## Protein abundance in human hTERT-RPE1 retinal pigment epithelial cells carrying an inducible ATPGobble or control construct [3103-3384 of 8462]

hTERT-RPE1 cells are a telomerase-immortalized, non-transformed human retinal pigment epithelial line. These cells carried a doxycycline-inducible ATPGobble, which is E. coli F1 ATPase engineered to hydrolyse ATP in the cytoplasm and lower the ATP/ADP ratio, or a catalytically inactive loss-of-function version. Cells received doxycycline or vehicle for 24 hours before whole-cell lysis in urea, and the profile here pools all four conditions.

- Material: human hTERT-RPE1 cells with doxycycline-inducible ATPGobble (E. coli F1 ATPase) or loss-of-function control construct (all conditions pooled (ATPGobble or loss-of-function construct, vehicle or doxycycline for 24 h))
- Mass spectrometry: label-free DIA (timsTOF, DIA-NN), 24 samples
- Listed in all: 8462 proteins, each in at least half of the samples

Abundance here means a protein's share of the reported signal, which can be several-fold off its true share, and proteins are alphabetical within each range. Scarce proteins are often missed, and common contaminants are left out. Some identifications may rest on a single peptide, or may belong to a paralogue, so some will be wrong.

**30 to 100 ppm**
AACS [Q86V21]; ACACA [Q13085]; ACAD9 [Q9H845]; ADD2 [P35612]; ADO [Q96SZ5]; ADPGK [Q9BRR6]; AFG3L2 [Q9Y4W6]; AFM [P43652]; AGL [P35573]; AHCTF1 [Q8WYP5]; ALAD [P13716]; ALG11 [Q2TAA5]; ANAPC1 [Q9H1A4]; ANKLE2 [Q86XL3]; ANKRD26 [Q9UPS8]; ANKRD44 [Q8N8A2]; ANKRD50 [Q9ULJ7]; APBB2 [Q92870]; AQR [O60306]; ARPIN [Q7Z6K5]; ARSA [P15289]; ASMTL [O95671]; ASPSCR1 [Q9BZE9]; ATP1B3 [P54709]; ATP5ME [P56385]; AURKB [Q96GD4]; BCAR1 [P56945].
BCAS4 [Q8TDM0]; BECN1 [Q14457]; BET1 [O15155]; BORCS7 [Q96B45]; BSDC1 [Q9NW68]; BTAF1 [O14981]; C1orf122 [Q6ZSJ8]; C4A [P0C0L4]; C9orf78 [Q9NZ63]; CAMSAP2 [Q08AD1]; CARD10 [Q9BWT7]; CAVIN2 [O95810]; CCDC86 [Q9H6F5]; CCZ1B/CCZ1 [P86790]; CDK8 [P49336]; CEBPB [P17676]; CHAMP1 [Q96JM3]; CHM [P24386]; CHMP2A [O43633]; CHMP7 [Q8WUX9]; CLIC6 [Q96NY7]; CMTR1 [Q8N1G2]; CNIH4 [Q9P003]; COG4 [Q9H9E3]; COG5 [Q9UP83]; COIL [P38432]; COMMD5 [Q9GZQ3].
COMMD6 [Q7Z4G1]; COPZ2 [Q9P299]; CREB1 [P16220]; CYBRD1 [Q53TN4]; CYC1 [P08574]; DBR1 [Q9UK59]; DCAF13 [Q9NV06]; DCAF7 [P61962]; DCUN1D5 [Q9BTE7]; DCXR [Q7Z4W1]; DENND10 [Q8TCE6]; DESI1 [Q6ICB0]; DHCR24 [Q15392]; DHPS [P49366]; DHX16 [O60231]; DLGAP4 [Q9Y2H0]; DLGAP5 [Q15398]; DMD [P11532]; DNPH1 [O43598]; DPYD [Q12882]; DTWD2 [Q8NBA8]; EDEM3 [Q9BZQ6]; EI24 [O14681]; EIPR1 [Q53HC9]; EMC3 [Q9P0I2]; EML3 [Q32P44]; EPG5 [Q9HCE0].
EPHX1 [P07099]; EPM2AIP1 [Q7L775]; EPS8L2 [Q9H6S3]; ERCC6L [Q2NKX8]; ESF1 [Q9H501]; EXOC3 [O60645]; EXOSC10 [Q01780]; FAM91A1 [Q658Y4]; FDXR [P22570]; FHL1 [Q13642]; FMR1 [Q06787]; FOXK1 [P85037]; GABARAPL2 [P60520]; GATD1 [Q8NB37]; GEMIN8 [Q9NWZ8]; GGH [Q92820]; GLYR1 [Q49A26]; GNAQ [P50148]; GNL2 [Q13823]; GOLPH3L [Q9H4A5]; GPHN [Q9NQX3]; HEATR3 [Q7Z4Q2]; HMOX1 [P09601]; HPS5 [Q9UPZ3]; HSPA14 [Q0VDF9]; HTATSF1 [O43719]; HTRA1 [Q92743].
HYCC1 [Q9BYI3]; ICMT [O60725]; IDI1 [Q13907]; IFI35 [P80217]; IMP3 [Q9NV31]; IMPDH1 [P20839]; INTS3 [Q68E01]; ISOC1 [Q96CN7]; ITGA7 [Q13683]; KEAP1 [Q14145]; KIF20B [Q96Q89]; KIFC1 [Q9BW19]; LAMTOR3 [Q9UHA4]; LRRC8A [Q8IWT6]; LSG1 [Q9H089]; MAK16 [Q9BXY0]; MAP2K4 [P45985]; MAPK9 [P45984]; MCCC2 [Q9HCC0]; MCFD2 [Q8NI22]; MED12 [Q93074]; MED20 [Q9H944]; MFN2 [O95140]; MGAT1 [P26572]; MGLL [Q99685]; MIA3 [Q5JRA6]; MICA [Q29983].
MICAL2 [O94851]; MICAL3 [Q7RTP6]; MLH1 [P40692]; MMP2 [P08253]; MPI [P34949]; MRI1 [Q9BV20]; MRPL14 [Q6P1L8]; MRPL16 [Q9NX20]; MRPL17 [Q9NRX2]; MRPL23 [Q16540]; MRPL3 [P09001]; MRPL53 [Q96EL3]; MRPL58 [Q14197]; MRPS18B [Q9Y676]; MRPS27 [Q92552]; MRPS35 [P82673]; MRPS9 [P82933]; MTHFS [P49914]; NAA30 [Q147X3]; NAT14 [Q8WUY8]; NAV1 [Q8NEY1]; NCK1 [P16333]; NDUFA11 [Q86Y39]; NDUFS7 [O75251]; NFIC [P08651]; NISCH [Q9Y2I1]; NOL9 [Q5SY16].
NT5DC2 [Q9H857]; OBSL1 [O75147]; OGFR [Q9NZT2]; OSGEP [Q9NPF4]; OSTC [Q9NRP0]; OTUD4 [Q01804]; P3H4 [Q92791]; PANK4 [Q9NVE7]; PBRM1 [Q86U86]; PDRG1 [Q9NUG6]; PEX14 [O75381]; PHAX [Q9H814]; PKIG [Q9Y2B9]; PLEKHA2 [Q9HB19]; PLIN2 [Q99541]; POFUT2 [Q9Y2G5]; POGLUT3 [Q7Z4H8]; POLA2 [Q14181]; POLB [P06746]; POLR2I [P36954]; POP7 [O75817]; PPM1A [P35813]; PRC1 [O43663]; PRNP [P04156]; PRTFDC1 [Q9NRG1]; PTCD3 [Q96EY7]; PTPN9 [P43378].
PUDP [Q08623]; QRICH1 [Q2TAL8]; RAB23 [Q9ULC3]; RAB2B [Q8WUD1]; RABL3 [Q5HYI8]; RALA [P11233]; RBBP5 [Q15291]; RIPOR1 [Q6ZS17]; RNF19A [Q9NV58]; RNF20 [Q5VTR2]; RNF40 [O75150]; RRM2B [Q7LG56]; RRP9 [O43818]; RSRC2 [Q7L4I2]; RTF2 [Q9BY42]; SAP30BP [Q9UHR5]; SBNO1 [A3KN83]; SCAMP2 [O15127]; SCAMP4 [Q969E2]; SCD5 [Q86SK9]; SDF2L1 [Q9HCN8]; SELENOK [Q9Y6D0]; SENP3 [Q9H4L4]; SERPINB7 [O75635]; SHMT1 [P34896]; SIPA1L3 [O60292]; SLC16A1 [P53985].
SLC29A1 [Q99808]; SLC30A1 [Q9Y6M5]; SLTM [Q9NWH9]; SMAP2 [Q8WU79]; SMARCAD1 [Q9H4L7]; SMARCB1 [Q12824]; SMARCD1 [Q96GM5]; SMARCD2 [Q92925]; SMG9 [Q9H0W8]; SNCA [P37840]; SNX8 [Q9Y5X2]; SPC25 [Q9HBM1]; SPCS3 [P61009]; SPECC1 [Q5M775]; SRGAP1 [Q7Z6B7]; STAT5B [P51692]; STK33 [Q9BYT3]; STX5 [Q13190]; SUN2 [Q9UH99]; SYMPK [Q92797]; SZRD1 [Q7Z422]; TACO1 [Q9BSH4]; TAF10 [Q12962]; TBC1D23 [Q9NUY8]; TBC1D4 [O60343]; TBC1D9B [Q66K14]; TBK1 [Q9UHD2].
TBPL1 [P62380]; TCF12 [Q99081]; TELO2 [Q9Y4R8]; TEP1 [Q99973]; TEX10 [Q9NXF1]; TGFB1 [P01137]; TGFB2 [P61812]; TGFBI [Q15582]; TGOLN2 [O43493]; THUMPD3 [Q9BV44]; TIMM23 [O14925]; TIMM44 [O43615]; TIMM50 [Q3ZCQ8]; TMEM167A [Q8TBQ9]; TMEM205 [Q6UW68]; TMEM214 [Q6NUQ4]; TMF1 [P82094]; TOM1L2 [Q6ZVM7]; TOMM5 [Q8N4H5]; TPX2 [Q9ULW0]; TRIM56 [Q9BRZ2]; TRMT6 [Q9UJA5]; TSC22D2 [O75157]; TSPO [P30536]; TUBGCP3 [Q96CW5]; UBE3A [Q05086]; UNC119B [A6NIH7].
UPF2 [Q9HAU5]; UPP1 [Q16831]; UQCR10 [Q9UDW1]; UTP25 [Q68CQ4]; VPS25 [Q9BRG1]; VPS26C [O14972]; VPS37A [Q8NEZ2]; VTI1B [Q9UEU0]; WASH6P [Q9NQA3]; WDR70 [Q9NW82]; ZMPSTE24 [O75844]; ZNHIT2 [Q9UHR6].